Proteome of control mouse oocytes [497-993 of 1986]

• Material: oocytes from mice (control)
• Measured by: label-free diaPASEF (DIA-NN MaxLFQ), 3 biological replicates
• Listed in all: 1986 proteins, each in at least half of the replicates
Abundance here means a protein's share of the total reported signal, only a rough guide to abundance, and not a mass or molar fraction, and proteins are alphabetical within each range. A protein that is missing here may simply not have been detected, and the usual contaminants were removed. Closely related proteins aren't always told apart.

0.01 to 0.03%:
Gene name,Description
Aaas,Aladin
Abcf1,ATP-binding cassette sub-family F member 1
Acaa1a,"3-ketoacyl-CoA thiolase A, peroxisomal"
Acad10,Acyl-CoA dehydrogenase family member 10
Acadsb,"Short/branched chain specific acyl-CoA dehydrogenase, mitochondrial"
Aco2,"Aconitate hydratase, mitochondrial"
Acot8,Acyl-coenzyme A thioesterase 8
Actr1a,Alpha-centractin
Actr2,Actin-related protein 2
Adh5,Alcohol dehydrogenase class-3
Afdn,Afadin
Ahcyl1,S-adenosylhomocysteine hydrolase-like protein 1
Ahsa1,Activator of 90 kDa heat shock protein ATPase homolog 1
Aimp2,Aminoacyl tRNA synthase complex-interacting multifunctional protein 2
Ak2,"Adenylate kinase 2, mitochondrial"
Akap1,"A-kinase anchor protein 1, mitochondrial"
Aldh6a1,"Methylmalonate-semialdehyde/malonate-semialdehyde dehydrogenase [acylating], mitochondrial"
Amdhd2,N-acetylglucosamine-6-phosphate deacetylase
Ankfy1,Rabankyrin-5
Ankle2,Ankyrin repeat and LEM domain-containing protein 2
Anxa2,Annexin A2
Ap1m2,AP-1 complex subunit mu-2
Apoa1,Apolipoprotein A-I
Apoo,MICOS complex subunit Mic26
Apool,MICOS complex subunit Mic27
Aprt,Adenine phosphoribosyltransferase
Arcn1,Coatomer subunit delta
Arf6,ADP-ribosylation factor 6
Arg2,"Arginase-2, mitochondrial"
Arhgap1,Rho GTPase-activating protein 1
Arhgap12,Rho GTPase-activating protein 12
Arhgdia,Rho GDP-dissociation inhibitor 1
Arhgef16,Rho guanine nucleotide exchange factor 16
Arpc1b,Actin-related protein 2/3 complex subunit 1B
Arpc2,Actin-related protein 2/3 complex subunit 2
Arpc5l,Actin-related protein 2/3 complex subunit 5-like protein
Arpp19,cAMP-regulated phosphoprotein 19
Asz1,"Ankyrin repeat, SAM and basic leucine zipper domain-containing protein 1"
Atl3,Atlastin-3
Atox1,Copper transport protein ATOX1
Atp1b3,Sodium/potassium-transporting ATPase subunit beta-3
Atp2a2,Sarcoplasmic/endoplasmic reticulum calcium ATPase 2
Atp5f1c,"ATP synthase F(1) complex subunit gamma, mitochondrial"
Atp6ap2,Renin receptor
Atp6v1a,V-type proton ATPase catalytic subunit A
Atp6v1b2,"V-type proton ATPase subunit B, brain isoform"
Atp6v1c1,V-type proton ATPase subunit C 1
Atp6v1e1,V-type proton ATPase subunit E 1
Atp6v1f,V-type proton ATPase subunit F
Atp9a,Probable phospholipid-transporting ATPase IIA
Banf1,Barrier-to-autointegration factor
Bcap29,B-cell receptor-associated protein 29
Bnip3l,BCL2/adenovirus E1B 19 kDa protein-interacting protein 3-like
Bscl2,Seipin
Bsg,Basigin
Btf3l4,Transcription factor BTF3 homolog 4
C3,Complement C3
Ca14,Carbonic anhydrase 14
Cab39l,Calcium-binding protein 39-like
Calm4,Calmodulin-4
Calu,Calumenin
Cap1,Adenylyl cyclase-associated protein 1
Capn1,Calpain-1 catalytic subunit
Capn7,Calpain-7
Caprin2,Caprin-2
Capza1,F-actin-capping protein subunit alpha-1
Cbr1,Carbonyl reductase [NADPH] 1
Cc2d1b,Coiled-coil and C2 domain-containing protein 1B
Cct7,T-complex protein 1 subunit eta
Cdv3,Protein CDV3
Chdh,"Choline dehydrogenase, mitochondrial"
Chmp4b,Charged multivesicular body protein 4b
Cirbp,Cold-inducible RNA-binding protein
Cisd1,CDGSH iron-sulfur domain-containing protein 1
Cltb,Clathrin light chain B
Cmas,N-acylneuraminate cytidylyltransferase
Cmpk1,UMP-CMP kinase
Cnn3,Calponin-3
Cnot1,CCR4-NOT transcription complex subunit 1
Cnot9,CCR4-NOT transcription complex subunit 9
Cobll1,Cordon-bleu protein-like 1
Cope,Coatomer subunit epsilon
Copg2,Coatomer subunit gamma-2
Cops7a,COP9 signalosome complex subunit 7a
Cops8,COP9 signalosome complex subunit 8
Copz1,Coatomer subunit zeta-1
Cpa1,Carboxypeptidase A1
Creld2,Protein disulfide isomerase Creld2
Crk,Adapter molecule crk
Crym,Ketimine reductase mu-crystallin
Csad,Cysteine sulfinic acid decarboxylase
Csnk2a1,Casein kinase II subunit alpha
Ctnna1,Catenin alpha-1
Ctnnb1,Catenin beta-1
Ctps1,CTP synthase 1
Cul2,Cullin-2
Cul3,Cullin-3
Cyb5a,Cytochrome b5
Cyb5b,Cytochrome b5 type B
Cycs,"Cytochrome c, somatic"
Cyfip1,Cytoplasmic FMR1-interacting protein 1
Cyp11a1,"Cholesterol side-chain cleavage enzyme, mitochondrial"
Dars1,"Aspartate--tRNA ligase, cytoplasmic"
Dctn2,Dynactin subunit 2
Dctpp1,dCTP pyrophosphatase 1
Dcun1d1,DCN1-like protein 1
Ddx39b,Spliceosome RNA helicase Ddx39b
Dera,Deoxyribose-phosphate aldolase
Dhx9,ATP-dependent RNA helicase A
Diaph1,Protein diaphanous homolog 1
Dipk2a,Divergent protein kinase domain 2A
Dlst,"Dihydrolipoyllysine-residue succinyltransferase component of 2-oxoglutarate dehydrogenase complex, mitochondrial"
Dnaja3,"DnaJ homolog subfamily A member 3, mitochondrial"
Dnajb11,DnaJ homolog subfamily B member 11
Dnmt3a,DNA (cytosine-5)-methyltransferase 3A
Dnpep,Aspartyl aminopeptidase
Dop1a,Protein DOP1A
Dop1b,Protein DOP1B
Dsp,Desmoplakin
Dusp12,Dual specificity protein phosphatase 12
Dync1li1,Cytoplasmic dynein 1 light intermediate chain 1
Dynlrb1,Dynein light chain roadblock-type 1
Dynlt1,Dynein light chain Tctex-type 1
Edc4,Enhancer of mRNA-decapping protein 4
Eef2k,Eukaryotic elongation factor 2 kinase
Eefsec,Selenocysteine-specific elongation factor
Ehd1,EH domain-containing protein 1
Eif1ax,"Eukaryotic translation initiation factor 1A, X-chromosomal"
Eif2s2,Eukaryotic translation initiation factor 2 subunit 2
Eif3a,Eukaryotic translation initiation factor 3 subunit A
Eif3b,Eukaryotic translation initiation factor 3 subunit B
Eif3c,Eukaryotic translation initiation factor 3 subunit C
Eif3e,Eukaryotic translation initiation factor 3 subunit E
Eif3h,Eukaryotic translation initiation factor 3 subunit H
Eif3m,Eukaryotic translation initiation factor 3 subunit M
Eif4b,Eukaryotic translation initiation factor 4B
Eif4e,Eukaryotic translation initiation factor 4E
Eif4g1,Eukaryotic translation initiation factor 4 gamma 1
Eif5b,Eukaryotic translation initiation factor 5B
Elavl2,ELAV-like protein 2
Eml4,Echinoderm microtubule-associated protein-like 4
Enpp5,Ectonucleotide pyrophosphatase/phosphodiesterase family member 5
Epb41l2,Band 4.1-like protein 2
Epb41l5,Band 4.1-like protein 5
Ephx2,Bifunctional epoxide hydrolase 2
Eprs1,Bifunctional glutamate/proline--tRNA ligase
Eps15,Epidermal growth factor receptor substrate 15
Erp44,Endoplasmic reticulum resident protein 44
Esd,S-formylglutathione hydrolase
Esrp1,Epithelial splicing regulatory protein 1
Etfa,"Electron transfer flavoprotein subunit alpha, mitochondrial"
Faah,Fatty-acid amide hydrolase 1
Fam162a,Protein FAM162A
Fam91a1,Protein FAM91A1
Fbxo22,F-box only protein 22
Fermt2,Fermitin family homolog 2
Fhip1a,FHF complex subunit HOOK-interacting protein 1A
Flii,Protein flightless-1 homolog
Flna,Filamin-A
Fmnl3,Formin-like protein 3
Fscn1,Fascin
Fxr2,RNA-binding protein FXR2
Galm,Galactose mutarotase
Gbe1,"1,4-alpha-glucan-branching enzyme"
Gdi1,Rab GDP dissociation inhibitor alpha
Get3,ATPase GET3
Gfpt1,Glutamine--fructose-6-phosphate aminotransferase [isomerizing] 1
Gfus,GDP-L-fucose synthase
Gk,Glycerol kinase
Glmn,Glomulin
Glud1,"Glutamate dehydrogenase 1, mitochondrial"
Gmps,GMP synthase [glutamine-hydrolyzing]
Gnb4,Guanine nucleotide-binding protein subunit beta-4
Golga2,Golgin subfamily A member 2
Gosr1,Golgi SNAP receptor complex member 1
Gpx3,Glutathione peroxidase 3
Grb2,Growth factor receptor-bound protein 2
Gspt1,Eukaryotic peptide chain release factor GTP-binding subunit ERF3A
Gstm1,Glutathione S-transferase Mu 1
Gys1,"Glycogen [starch] synthase, muscle"
H2ac20/Hist2h2aa1,Histone H2A type 2-C
Hacd3,Very-long-chain (3R)-3-hydroxyacyl-CoA dehydratase 3
Hadhb,"Trifunctional enzyme subunit beta, mitochondrial"
Hars1,"Histidine--tRNA ligase, cytoplasmic"
Hat1,Histone acetyltransferase type B catalytic subunit
Hdac6,Protein deacetylase HDAC6
Hdhd2,Haloacid dehalogenase-like hydrolase domain-containing protein 2
Hip1r,Huntingtin-interacting protein 1-related protein
Hmces,Abasic site processing protein HMCES
Hmgb2,High mobility group protein B2
Hnrnpl,Heterogeneous nuclear ribonucleoprotein L
Hnrnpu,Heterogeneous nuclear ribonucleoprotein U
Hnrnpul2,Heterogeneous nuclear ribonucleoprotein U-like protein 2
Hpx,Hemopexin
Hras,GTPase HRas
Hscb,Iron-sulfur cluster co-chaperone protein HscB
Hsd17b4,Peroxisomal multifunctional enzyme type 2
Hspa1l,Heat shock 70 kDa protein 1-like
Htra1,Serine protease HTRA1
Hypk,Huntingtin-interacting protein K
Iars1,"Isoleucine--tRNA ligase, cytoplasmic"
Ide,Insulin-degrading enzyme
Impdh2,Inosine-5'-monophosphate dehydrogenase 2
Ipo9,Importin-9
Iqgap1,Ras GTPase-activating-like protein IQGAP1
Isyna1,Inositol-3-phosphate synthase 1
Itgb1,Integrin beta-1
Ivd,"Isovaleryl-CoA dehydrogenase, mitochondrial"
Jup,Junction plakoglobin
Kdm2b,Lysine-specific demethylase 2B
Kif2a,Kinesin-like protein KIF2A
Kit,Mast/stem cell growth factor receptor Kit
Klhl8,Kelch-like protein 8
Kntc1,Kinetochore-associated protein 1
Ktn1,Kinectin
Lactb,"Serine beta-lactamase-like protein LACTB, mitochondrial"
Larp4b,La-related protein 4B
Lars1,"Leucine--tRNA ligase, cytoplasmic"
Ldha,L-lactate dehydrogenase A chain
Lgals1,Galectin-1
Lman1,Protein ERGIC-53
Lpin2,Phosphatidate phosphatase LPIN2
Lrpprc,"Leucine-rich PPR motif-containing protein, mitochondrial"
Lrrc59,Leucine-rich repeat-containing protein 59
Lrrfip1,Leucine-rich repeat flightless-interacting protein 1
Lsm2,U6 snRNA-associated Sm-like protein LSm2
Lypla1,Acyl-protein thioesterase 1
Macf1,"Microtubule-actin cross-linking factor 1, isoforms 1/2/3/4"
Man2c1,Alpha-mannosidase 2C1
Map2k2,Dual specificity mitogen-activated protein kinase kinase 2
Map2k4,Dual specificity mitogen-activated protein kinase kinase 4
Map4,Microtubule-associated protein 4
Mapk3,Mitogen-activated protein kinase 3
Mapkap1,Target of rapamycin complex 2 subunit MAPKAP1
Mapre2,Microtubule-associated protein RP/EB family member 2
Marcks,Myristoylated alanine-rich C-kinase substrate
Mat2a,S-adenosylmethionine synthase isoform type-2
Mcm7,DNA replication licensing factor MCM7
Me1,NADP-dependent malic enzyme
Me2,"NAD-dependent malic enzyme, mitochondrial"
Mea1,Male-enhanced antigen 1
Mecr,"Enoyl-[acyl-carrier-protein] reductase, mitochondrial"
Mms19,MMS19 nucleotide excision repair protein homolog
Mob1b/Mob1a,MOB kinase activator 1B
Mpc2,Mitochondrial pyruvate carrier 2
Mprip,Myosin phosphatase Rho-interacting protein
Mpst,3-mercaptopyruvate sulfurtransferase
Mtco2,Cytochrome c oxidase subunit 2
Mtmr7,Phosphatidylinositol-3-phosphate phosphatase MTMR7
Mtus1,Microtubule-associated tumor suppressor 1 homolog
Mtx1,Metaxin-1
Myh11,Myosin-11
Myl12b,Myosin regulatory light chain 12B
Myo10,Unconventional myosin-X
Myo18a,Unconventional myosin-XVIIIa
Naa50,N-alpha-acetyltransferase 50
Nap1l1,Nucleosome assembly protein 1-like 1
Napa/Napb,Alpha-soluble NSF attachment protein
Nasp,Nuclear autoantigenic sperm protein
Nck1,SH2/SH3 adapter protein Nck1
Ncln,BOS complex subunit NCLN
Ndufa10,"NADH dehydrogenase [ubiquinone] 1 alpha subcomplex subunit 10, mitochondrial"
Ndufa12,NADH dehydrogenase [ubiquinone] 1 alpha subcomplex subunit 12
Ndufa6,NADH dehydrogenase [ubiquinone] 1 alpha subcomplex subunit 6
Ndufa9,"NADH dehydrogenase [ubiquinone] 1 alpha subcomplex subunit 9, mitochondrial"
Ndufb5,"NADH dehydrogenase [ubiquinone] 1 beta subcomplex subunit 5, mitochondrial"
Ndufb8,"NADH dehydrogenase [ubiquinone] 1 beta subcomplex subunit 8, mitochondrial"
Nectin1,Nectin-1
Nif3l1,NIF3-like protein 1
Nin,Ninein
Nit2,Omega-amidase NIT2
Nln,"Neurolysin, mitochondrial"
Nme2,Nucleoside diphosphate kinase B
Nmral1,NmrA-like family domain-containing protein 1
Nopchap1,NOP protein chaperone 1
Npepps,Puromycin-sensitive aminopeptidase
Nrbp1,Nuclear receptor-binding protein
Nub1,NEDD8 ultimate buster 1
Nudt7,Peroxisomal coenzyme A diphosphatase NUDT7
Opa1,"Dynamin-like GTPase OPA1, mitochondrial"
Os9,Protein OS-9
Osbp,Oxysterol-binding protein 1
Osbpl8,Oxysterol-binding protein-related protein 8
Pacsin2,Protein kinase C and casein kinase substrate in neurons protein 2
Pam16,Mitochondrial import inner membrane translocase subunit TIM16
Pank2,"Pantothenate kinase 2, mitochondrial"
Parp1,Poly [ADP-ribose] polymerase 1
Patl2,Protein PAT1 homolog 2
Pbdc1,Protein PBDC1
Pcbp2,Poly(rC)-binding protein 2
Pcca,"Propionyl-CoA carboxylase alpha chain, mitochondrial"
Pcmt1,Protein-L-isoaspartate(D-aspartate) O-methyltransferase
Pdha1,"Pyruvate dehydrogenase E1 component subunit alpha, somatic form, mitochondrial"
Pdpk1,3-phosphoinositide-dependent protein kinase 1
Pex14,Peroxisomal membrane protein PEX14
Pfdn2,Prefoldin subunit 2
Pfdn5,Prefoldin subunit 5
Pfdn6,Prefoldin subunit 6
Pfkl,"ATP-dependent 6-phosphofructokinase, liver type"
Pgam1,Phosphoglycerate mutase 1
Pgd,"6-phosphogluconate dehydrogenase, decarboxylating"
Pgls,6-phosphogluconolactonase
Pgm2,Phosphopentomutase
Pgm2l1,"Glucose 1,6-bisphosphate synthase"
Pi4k2a,Phosphatidylinositol 4-kinase type 2-alpha
Pik3r4,Phosphoinositide 3-kinase regulatory subunit 4
Pitrm1,"Presequence protease, mitochondrial"
Plxnb2,Plexin-B2
Pmpca,Mitochondrial-processing peptidase subunit alpha
Pnpla6,Patatin-like phospholipase domain-containing protein 6
Polr2d,DNA-directed RNA polymerase II subunit RPB4
Polr2g,DNA-directed RNA polymerase II subunit RPB7
Ppa1,Inorganic pyrophosphatase
Ppib,Peptidyl-prolyl cis-trans isomerase B
Ppih,Peptidyl-prolyl cis-trans isomerase H
Ppm1h,Protein phosphatase 1H
Ppox,Protoporphyrinogen oxidase
Ppp1r7,Protein phosphatase 1 regulatory subunit 7
Ppp2cb/Ppp2ca,Serine/threonine-protein phosphatase 2A catalytic subunit beta isoform
Ppp5c,Serine/threonine-protein phosphatase 5
Prdx4,Peroxiredoxin-4
Preb,Guanine nucleotide-exchange factor SEC12
Prep,Prolyl endopeptidase
Prkaa1,5'-AMP-activated protein kinase catalytic subunit alpha-1
Prkar1a,cAMP-dependent protein kinase type I-alpha regulatory subunit
Prkar2b,cAMP-dependent protein kinase type II-beta regulatory subunit
Prkcsh,Glucosidase 2 subunit beta
Prune1,Exopolyphosphatase PRUNE1
Psma2,Proteasome subunit alpha type-2
Psma4,Proteasome subunit alpha type-4
Psmb3,Proteasome subunit beta type-3
Psmb5,Proteasome subunit beta type-5
Psmc5,26S proteasome regulatory subunit 8
Psmd11,26S proteasome non-ATPase regulatory subunit 11
Psmd13,26S proteasome non-ATPase regulatory subunit 13
Psmd3,26S proteasome non-ATPase regulatory subunit 3
Psmd9,26S proteasome non-ATPase regulatory subunit 9
Psme3,Proteasome activator complex subunit 3
Ptbp2,Polypyrimidine tract-binding protein 2
Ptges3,Prostaglandin E synthase 3
Ptgfrn,Prostaglandin F2 receptor negative regulator
Ptgis,Prostacyclin synthase
Ptpn11,Tyrosine-protein phosphatase non-receptor type 11
Ptpn18,Tyrosine-protein phosphatase non-receptor type 18
Puf60,Poly(U)-binding-splicing factor PUF60
Qdpr,Dihydropteridine reductase
Rab10,Ras-related protein Rab-10
Rab14,Ras-related protein Rab-14
Rab21,Ras-related protein Rab-21
Rab35,Ras-related protein Rab-35
Rab4a,Ras-related protein Rab-4A
Rab5c,Ras-related protein Rab-5C
Rab9a,Ras-related protein Rab-9A
Rack1,Small ribosomal subunit protein RACK1
Ralb,Ras-related protein Ral-B
Rap1a/Rap1b,Ras-related protein Rap-1A
Rbm8a,RNA-binding protein 8A
Rcc2,Protein RCC2
Relch,RAB11-binding protein RELCH
Rfk,Riboflavin kinase
Rgn,Regucalcin
Rhpn2,Rhophilin-2
Rmdn3,Regulator of microtubule dynamics protein 3
Rnf170,E3 ubiquitin-protein ligase RNF170
Rpl10a,Large ribosomal subunit protein uL1
Rpl10l/Rpl10,Large ribosomal subunit protein uL16-like
Rpl21,Large ribosomal subunit protein eL21
Rpl23a,Large ribosomal subunit protein uL23
Rpl26,Large ribosomal subunit protein uL24
Rpl27,Large ribosomal subunit protein eL27
Rpl35,Large ribosomal subunit protein uL29
Rpl5,Large ribosomal subunit protein uL18
Rpl6,Large ribosomal subunit protein eL6
Rps11,Small ribosomal subunit protein uS17
Rps2,Small ribosomal subunit protein uS5
Rps20,Small ribosomal subunit protein uS10
Rps6,Small ribosomal subunit protein eS6
Rps6ka3,Ribosomal protein S6 kinase alpha-3
Rps7,Small ribosomal subunit protein eS7
Rps8,Small ribosomal subunit protein eS8
Rragc,Ras-related GTP-binding protein C
Sacm1l,Phosphatidylinositol-3-phosphatase SAC1
Sae1,SUMO-activating enzyme subunit 1
Sec22b,Vesicle-trafficking protein SEC22b
Sec23ip,SEC23-interacting protein
Sel1l,Protein sel-1 homolog 1
Septin2,Septin-2
Septin7,Septin-7
Serbp1,SERPINE1 mRNA-binding protein 1
Serpina1d,Alpha-1-antitrypsin 1-4
Serpinh1,Serpin H1
Sfr1,Swi5-dependent recombination DNA repair protein 1 homolog
Sgta,Small glutamine-rich tetratricopeptide repeat-containing protein alpha
Sh3bgrl3,SH3 domain-binding glutamic acid-rich-like protein 3
Ski,Ski oncogene
Slc25a1,"Tricarboxylate transport protein, mitochondrial"
Slc25a15,Mitochondrial ornithine transporter 1
Slc25a31,ADP/ATP translocase 4
Slc25a4,ADP/ATP translocase 1
Slc25a5,ADP/ATP translocase 2
Smc2,Structural maintenance of chromosomes protein 2
Smpdl3b,Acid sphingomyelinase-like phosphodiesterase 3b
Snx18,Sorting nexin-18
Spag1,Sperm-associated antigen 1
Spast,Spastin
Specc1l,Cytospin-A
Sptan1,"Spectrin alpha chain, non-erythrocytic 1"
Ssb,Lupus La protein homolog
St13,Hsc70-interacting protein
Stmn1,Stathmin
Stom,Stomatin
Stoml2,"Stomatin-like protein 2, mitochondrial"
Strap,Serine-threonine kinase receptor-associated protein
Stub1,E3 ubiquitin-protein ligase CHIP
Stx12,Syntaxin-12
Stx2,Syntaxin-2
Swi5,DNA repair protein SWI5 homolog
Syncrip,Heterogeneous nuclear ribonucleoprotein Q
Synpo,Synaptopodin
Tars1,"Threonine--tRNA ligase 1, cytoplasmic"
Tax1bp1,Tax1-binding protein 1 homolog
Tbc1d1,TBC1 domain family member 1
Tdp2,Tyrosyl-DNA phosphodiesterase 2
Tenm4,Teneurin-4
Tf,Serotransferrin
Tfrc,Transferrin receptor protein 1
Timm44,Mitochondrial import inner membrane translocase subunit TIM44
Timm50,Mitochondrial import inner membrane translocase subunit TIM50
Tjp1,Tight junction protein 1
Tln1,Talin-1
Tm9sf2,Transmembrane 9 superfamily member 2
Tmem14c,Transmembrane protein 14C
Tom1l2,TOM1-like protein 2
Tomm34,Mitochondrial import receptor subunit TOM34
Tpi1,Triosephosphate isomerase
Tpm3,Tropomyosin alpha-3 chain
Trap1,"Heat shock protein 75 kDa, mitochondrial"
Trappc11,Trafficking protein particle complex subunit 11
Trip13,Pachytene checkpoint protein 2 homolog
Tsn,Translin
Ttc38,Tetratricopeptide repeat protein 38
Ttc5,Tetratricopeptide repeat protein 5
Ttk,Dual specificity protein kinase TTK
Tubb3,Tubulin beta-3 chain
Tubgcp2,Gamma-tubulin complex component 2
Tufm,"Elongation factor Tu, mitochondrial"
Tusc3,Dolichyl-diphosphooligosaccharide--protein glycosyltransferase subunit TUSC3
Txndc17,Thioredoxin domain-containing protein 17
Txnl1,Thioredoxin-like protein 1
Txnrd1,"Thioredoxin reductase 1, cytoplasmic"
Tyms,Thymidylate synthase
Ube2g1,Ubiquitin-conjugating enzyme E2 G1
Ube2i,SUMO-conjugating enzyme UBC9
Ube2m,NEDD8-conjugating enzyme Ubc12
Ube2o,(E3-independent) E2 ubiquitin-conjugating enzyme UBE2O
Ube3a,Ubiquitin-protein ligase E3A
Ubl4a,Ubiquitin-like protein 4A
Ubxn1,UBX domain-containing protein 1
Ufsp2,Ufm1-specific protease 2
Uqcrb,Cytochrome b-c1 complex subunit 7
Uqcrc1,"Cytochrome b-c1 complex subunit 1, mitochondrial"
Uqcrc2,"Cytochrome b-c1 complex subunit 2, mitochondrial"
Use1,Vesicle transport protein USE1
Usp14,Ubiquitin carboxyl-terminal hydrolase 14
Usp30,Ubiquitin carboxyl-terminal hydrolase 30
Usp47,Ubiquitin carboxyl-terminal hydrolase 47
Vars1,Valine--tRNA ligase
Vbp1,Prefoldin subunit 3
Vcl,Vinculin
Vdac2,Non-selective voltage-gated ion channel VDAC2
Vim,Vimentin
Vipas39,Spermatogenesis-defective protein 39 homolog
Vma12,Vacuolar ATPase assembly protein VMA12
Vma22,Vacuolar ATPase assembly protein VMA22
Vps45,Vacuolar protein sorting-associated protein 45
Vti1b,Vesicle transport through interaction with t-SNAREs homolog 1B
Wdr11,WD repeat-containing protein 11
Xpo1,Exportin-1
Xrcc6,X-ray repair cross-complementing protein 6
Ywhab,14-3-3 protein beta/alpha
Zw10,Centromere/kinetochore protein zw10 homolog

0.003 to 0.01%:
Gene,Name
Arfgef1,Brefeldin A-inhibited guanine nucleotide-exchange protein 1
Dnajc9,DnaJ homolog subfamily C member 9
Gnas,Guanine nucleotide-binding protein G(s) subunit alpha isoforms short
Ist1,IST1 homolog
Nfs1,Cysteine desulfurase
Pls3,Plastin-3
Por,NADPH--cytochrome P450 reductase
Prkag1,5'-AMP-activated protein kinase subunit gamma-1
Psma5,Proteasome subunit alpha type-5
Rps21,Small ribosomal subunit protein eS21
Rps4x,Small ribosomal subunit protein eS4
Skic2,Superkiller complex protein 2
Ubqln4,Ubiquilin-4
Vamp8,Vesicle-associated membrane protein 8
Wnk2,Serine/threonine-protein kinase WNK2
Zc3h15,Zinc finger CCCH domain-containing protein 15